== Akkermansia muciniphila rplS Large ribosomal subunit protein bL19 ==

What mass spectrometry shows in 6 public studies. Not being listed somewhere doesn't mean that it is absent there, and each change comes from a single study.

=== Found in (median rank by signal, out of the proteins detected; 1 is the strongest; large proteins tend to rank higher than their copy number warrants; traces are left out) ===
  cultured cells  #54 of 1400 (4 studies, 27 to 320)
  feces (Mus musculus with Bacteroides caecimuris with Akkermansia muciniphila)  #600 of 3900 (1 study)

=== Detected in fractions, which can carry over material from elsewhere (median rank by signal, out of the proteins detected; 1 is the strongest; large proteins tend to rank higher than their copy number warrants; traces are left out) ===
  cultured cells, extracellular vesicles  #110 of 1400 (2 studies, 12 to 220)
  cultured cells, EV-free supernatant  #140 of 1000 (1 study)

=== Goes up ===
  feces of gnotobiotic mice colonized with Bacteroides caecimuris; added Akkermansia muciniphila vs Bacteroides caecimuris alone, in control mice: quantified only in wild type, +Akkermansia (n=6)
  feces of gnotobiotic mice colonized with Bacteroides caecimuris; added Akkermansia muciniphila vs Bacteroides caecimuris alone, in Hsp60-deleted mice: quantified only in Hsp60 deletion, +Akkermansia (n=6)